**Proteins co-purifying with FLAG-HA-tagged dSetDB1 (Eggless) from Drosophila melanogaster early-embryo nuclear extracts**

dSetDB1, encoded by the gene eggless, is one of the three H3K9 methyltransferases in fruit flies and deposits H3K9 methylation associated with constitutive heterochromatin. Here a wild-type copy of the gene was tagged with FLAG-HA at its endogenous locus, in flies lacking Su(var)3-9 and carrying germline shRNAs against G9a and against untagged dSetDB1, so the tagged protein is the embryo's maternal supply. Nuclear extracts from early embryos were purified on anti-FLAG beads and compared with the same purification from untagged control embryos.

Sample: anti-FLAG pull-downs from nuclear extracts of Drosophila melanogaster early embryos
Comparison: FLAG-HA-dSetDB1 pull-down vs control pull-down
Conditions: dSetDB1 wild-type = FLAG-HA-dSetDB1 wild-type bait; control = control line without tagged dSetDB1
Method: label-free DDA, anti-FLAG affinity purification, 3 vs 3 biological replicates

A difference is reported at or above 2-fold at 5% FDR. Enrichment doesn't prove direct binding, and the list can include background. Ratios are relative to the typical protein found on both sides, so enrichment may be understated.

Of 379 proteins compared, 28 were enriched.

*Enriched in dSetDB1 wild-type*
ctp/Cdlc2 (Dynein light chain 1, cytoplasmic): 11×; A4UZI0 (Kinesin-like protein): 6.8×; RpLP2 (Large ribosomal subunit protein P2): 4.1×; Hsp27 (Heat shock protein 27): 3.6×; Hsp83 (Heat shock protein 83): 3.2×; Dmel\CG14005 (Uncharacterized protein, isoform B): 2.7×; Kdm5 (Lysine-specific demethylase 5): 2.4×; eEF1gamma (Elongation factor 1-gamma): 2.3×; lola (Longitudinals lacking protein, isoforms H/M/V): 2.3×; Rrp45 (Exosome complex component RRP45): 2×.

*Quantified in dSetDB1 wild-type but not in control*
wde (BcDNA.LD26050): 3/3 replicates; egg (Histone-lysine N-methyltransferase eggless): 3/3 replicates; BcDNA:LD29015 (Uncharacterized protein, isoform C): 3/3 replicates; dod (Putative peptidyl-prolyl cis-trans isomerase dodo): 3/3 replicates; Top2 (DNA topoisomerase 2): 3/3 replicates; BcDNA:SD21514 (Regulatory protein zeste): 3/3 replicates; CtBP (C-terminal-binding protein): 3/3 replicates; Polr2B (DNA-directed RNA polymerase II subunit RPB2): 3/3 replicates; Nup358 (E3 SUMO-protein ligase RanBP2): 3/3 replicates; His1 (Histone H1): 3/3 replicates; Blos2 (Biogenesis of lysosome-related organelles complex 1 subunit 2): 3/3 replicates; Prx4 (thioredoxin-dependent peroxiredoxin): 3/3 replicates; Dmel\CG13151 (PiggyBac transposable element-derived protein domain-containing protein): 3/3 replicates; mor (Brahma associated protein 155 kDa): 3/3 replicates.
abs (ATP-dependent RNA helicase abstrakt): 3/3 replicates; kuk (Kugelkern, isoform A): 3/3 replicates; BTBD9 (BTB/POZ domain-containing protein 9): 3/3 replicates; BigH1 (CG3509 protein): 3/3 replicates.

Windei, the fly counterpart of the mammalian SETDB1 cofactor MCAF1/ATF7IP, was detected only with the bait, alongside the bait itself. Other bait-only proteins include the chromatin regulators zeste, CtBP, histone H1, topoisomerase II and an RNA polymerase II subunit. Chaperones such as Hsp83 and Hsp27, often recovered in affinity purifications, are also enriched, and the tagged embryos differ in genetic background from the untagged controls.